# Caenorhabditis elegans ncap-1 – NeCAP (NECAP) endocytosis associated protein homolog [Q9N489]

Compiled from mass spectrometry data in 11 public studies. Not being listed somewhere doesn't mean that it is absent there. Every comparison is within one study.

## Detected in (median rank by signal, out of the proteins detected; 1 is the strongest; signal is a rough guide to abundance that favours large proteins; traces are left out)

- whole body  no. 2300 of 5100 (3 studies, 2200 to 2500)
- whole animal  no. 2800 of 5000 (3 studies, 1700 to 3900)
- whole organism  no. 2800 of 4800 (4 studies, 1400 to 3200)
- young adult  no. 3400 of 5400 (1 study)

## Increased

- whole adult C. elegans worms; daf-2(e1370) vs wild type, both at day 15 of adulthood: 2.7× (n=4)